# Polar metabolites in human stool homogenates (HILIC negative mode)

Healthy adult volunteers froze every bowel movement at home at −20 °C during a study of intestinal sampling capsules. The stool was later thawed, homogenized and extracted with water, methanol and methyl tert-butyl ether. The polar phase was analysed by hydrophilic-interaction LC-MS in negative ion mode.

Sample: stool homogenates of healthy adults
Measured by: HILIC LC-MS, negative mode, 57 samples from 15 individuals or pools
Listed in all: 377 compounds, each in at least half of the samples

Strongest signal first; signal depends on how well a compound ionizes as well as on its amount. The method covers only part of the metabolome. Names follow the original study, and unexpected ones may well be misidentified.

Glutamic acid
3-(3-Hydroxyphenyl)propionic acid
Methylsuccinic acid
Uracil
Pantothenic acid
Azelaic acid
Adipic acid
1,7-Dimethyluric acid
Hypoxanthine
3-Methyladipic acid
Dodecanedioic acid
Orotic acid
Sebacic acid
Benzoic acid
Traumatic acid
2-Oxindole-3-acetic acid
Suberic acid
Tagatose
Citrulline
Pimelic acid
Threonine
Ile-Leu
16-Hydroxyhexadecanoic acid
Uridine
Serine
Galactose
Glutamine
2-Hydroxyquinoline
Ile-Val
Homoserine
2-Hydroxy-4-methylpentanoic acid
N-Methylvaline or Leucine or Norleucine
Ser-Val
Glyceraldehyde
Aspartic acid
2-Hydroxy-2-methylbutyric acid
Val-Leu
Lysine
Ala-Ala
4-Methyl-2-oxovaleric acid
2'-Deoxyuridine
Thymidine
Arginine
Thr-Thr
3-Hydroxypropanoic acid
Ile-Ser
Undecanedioic acid
Salicylic acid
Linoleic acid
Ala-Thr
Ribose
LPE 16:0
Adenine
Histidine
9,10-Dihydroxy-12Z-octadecenoic acid
Taurine
Valyl-Valine
Glycyl-Valine
N-Acetylhistamine
Val-Glu
Methionine sulfoxide
6-Hydroxycaproic acid
Ala-Leu
3-Hydroxyvaleric acid
4-Hydroxybenzoic acid
2-Deoxyribose
Dehydroepiandrosterone sulfate
3-Phenyllactic acid
Xanthosine
2-Propylglutaric acid
Val-Asp
Gln-Val
4-Hydroxyphenylacetic acid
Ser-Leu
Thr-Ser
1-Methyluric acid
FA 22:4
Leu-Thr
2-Hydroxyphenylacetic acid
4-Pyridoxic acid
Gentisic acid
N-Acetylvaline
Phe-Leu
Tetradecanedioic acid
Thr-Ala
Glu-Val
N-Acetylmethionine
Met-Ile
Eicosatrienoic acid
Pseudouridine
Val-Ser
Ala-Ser
Sorbose
Phe-Val
Gly-Thr
Asparaginyl-Valine
1,3,7-Trimethyluric acid
Gln-Thr
Citraconic acid
Methionine
gamma-Glutamylleucine
Phenylpyruvic acid
4-Ketopimelic acid
N-Acetylhistidine
Ile-Asp
Acetylsalicylic acid
3,4-Dihydroxyhydrocinnamic acid
Dihydroferulic acid
5-Hydroxyisophthalic acid
Tyr-Ile
2-Ketoisovaleric acid
Inosine
Kynurenic acid
Alanine
2-Ketogluconic acid
Allantoin
Pyruvic acid
N-Acetylglucosamine
Disaccharide
Isoleucyl-Phenylalanine
Ferulic acid
Prostaglandin E1
Carnosine
2,3-Dihydroxybenzoic acid
Ala-Pro
Asparaginyl-Alanine
Glu-Leu
N-Acetylglutamic acid
Theophylline
Sugar alcohol
Tryptophan
3,4-Dihydroxybenzoic acid
N-Acetylglycine
Ser-Ser
2-Hydroxy-5-methoxybenzoic acid
5-Methyluridine
Lys-Val
Homogentisic acid
Thr-Asp
Hexadecanedioic acid
2,6-Dihydroxybenzoic acid
3-Methyl-2-oxovaleric acid
Hexosamine
1,3-Cyclohexanedione
Gln-Ser
Gln-Leu
4-Hydroxyphenyllactic acid
Tridecanedioic acid
Methionyl-Valine
Tyr-Thr
Ala-Gln
Gly-Ser
Gly-Glu
Tyrosyl-Valine
Leu-Asp
Ser-Met
Gly-Gly
Ser-Glu
Ile-Gln
N-Acetyltyrosine
N-Isobutyrylglycine
Glu-Thr
Sinapic acid
3-Hydroxyoctanoic acid
Galacto-N-biose
4-Acetylbutyric acid
2-Isopropylmalic acid
3,4-Dihydroxyphenylglycol
Arabitol
Ala-Asn
Tryptophyl-Leucine
Valyl-Asparagine
His-Thr
3-Hydroxy-3-methylglutaric acid
Guanine
Ser-Gln
Phloroglucinol carboxaldehyde
Met-Thr
3-Hydroxy-4-methoxybenzoic acid
Ser-Asn
p-Anisic acid
Homovanillic acid
Asn-Ile
Val-Gln
Catechol
Ethyl sulfate
Gly-Asp
Syringic acid
Guanosine
N-Acetylalanine
Caffeic acid
Thr-Gln
N-Acetylaspartic acid
N-Acetyl-N-formyl-5-methoxykynurenamine
Isovalerylglycine
Gly-Met
Ser-Gly
Asn-Gln
Gln-Asp
Sulfoacetic acid
LPE 14:0
Asp-Val
Gln-Gln
4-Hydroxyphenylpyruvic acid
Ile-Asn
3-Hydroxymyristic acid
Phe-Phe
Ornithine
Phloroglucinolcarboxylic acid
Gly-Tyr
Gly-Asn
CMPF
LPE 18:1
N-Acetylmannosamine
Vanillin
Pro-Ser
Phe-Thr
Thr-Val-Leu
Sugar acid
Ala-Gly-Ala
3,5-Dihydroxy-4-methylbenzoic acid
Cysteic acid
Thr-Phe
Pro-Ala
2'-Deoxycytidine
3,4-Dihydroxyphenylacetic acid
Phenylacetylglycine
Glu-Phe
Ala-Ala-Ala
Thr-Gly-Thr
Phe-Met
Lys-Ala
Glu-Ser
Trp-Val
Asn-Asn
Alanyltyrosine
S-Sulfocysteine
Lactose
Gln-Met
5-Hydroxyindole-3-acetic acid
Val-Lys
Homovanillic acid sulfate
Glu-Pro
Histidyl-Alanine
Gln-Gly
Sucrose
Glutaminyl-Glutamic acid
1-Hydroxy-2-naphthoic acid
Leu-Lys
Val-His
Ethylmalonic acid
Ala-Met
2'-O-Methyluridine
Thr-Lys
Fucitol
Purine
Lys-Pro
Val-Gly-Val
Thr-His
Ser-Tyr
gamma-Glutamylglutamic acid
Lys-Leu
Asn-Pro
N-Acetylglucosaminylasparagine
Methyl gallate
Indole-3-carboxylic acid
Dihydro-4,4-dimethyl-2,3-furandione
Indolelactic acid
Isoleucyl-Tyrosine
Ser-Lys
Xylitol
Gly-Gly-Gly
Val-Tyr
Ser-His
Ile-Trp
Valyl-proline
N-Acetylneuraminic acid
Met-Ser
Glu-Lys
Leucyl-Tyrosine
Leu-His
Monosaccharide
Asn-Met
Ser-Gly-Ser
Lys-Asp
Met-Asp
Thr-Tyr
Proline
Met-Glu
Gly-Lys
Anserine
2,6-Diaminopimelic acid
His-Gly
4-Hydroxy-6-methyl-2-pyrone
LPE 18:2
Trisaccharide
Cytidine
3-Methylhistidine
Glu-Gln
Asn-Asp
Glu-Asn
Asp-Pro
Naringenin
Gly-His
His-Pro
Lys-Gln
Phe-Asn
Asp-Phe
Carboxyibuprofen
3-O-Methylgallic acid
Glu-Asp
Pro-Glu
Raffinose
Epicatechin
Phloretin
Ethyl beta-glucuronide
Pro-Asp
Pro-Phe
Tyr-Asp
cGMP
His-Asn
3,4-Dimethoxyphenol
5-Aminoimidazole-4-carboxamide
2-Hydroxyhippuric acid
Gln-Pro
LPC 18:1
Phe-Asp
Arginyl-proline
3-Methylcatechol
Tyr-Asn
Daidzein
Scopoletin
Tyr-Pro
Secoisolariciresinol
Glu-Gly-Glu
Gulonic acid 1,4-lactone
delta-Hydroxylysine
Prolylglycine
N-Cinnamoylglycine
Aspartyl-threonine
Asp-Glu
Hippuric acid
Galactinol
LPC 18:2
4-Hydroxyhippuric acid
Pro-Asn
Gly-Arg
Glucosamine 6-sulfate
Genistein
Ala-Trp
Tenofovir
Glu-His
Arg-Glu
His-Glu
N-Acetylgalactosaminitol
5-Hydroxytryptophan
4-Methylcatechol
Asp-Trp
Trp-Gly
Isorhamnetin
Indoxyl sulfate
Asp-Asn
Isocitric acid lactone
Cordycepin
Uric acid
Asp-Asp
Asp-Arg
Cystine
Quercetin
1-Methylpseudouridine
Asp-Gln
Trp-Pro
Phenylacetylglutamine
Neochlorogenic acid
Vitexin
N-Acetylaspartylglutamic acid
Tetrasaccharide

Compounds that can arise from microbial metabolism rank high. These include 3-(3-hydroxyphenyl)propionic acid, a bacterial breakdown product of dietary polyphenols, and a series of dicarboxylic acids (adipic, suberic, azelaic, sebacic and dodecanedioic) whose origin may be microbial, dietary or host. The samples come from 15 individuals, so the replicates are not independent people.